3-Hydroxycotinine

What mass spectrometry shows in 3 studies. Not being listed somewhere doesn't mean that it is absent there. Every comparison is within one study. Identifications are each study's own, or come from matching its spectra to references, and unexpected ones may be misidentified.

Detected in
  blood serum (Homo sapiens) — 1 study
  blood plasma (Homo sapiens) — 1 study
  urine (Homo sapiens) — 1 study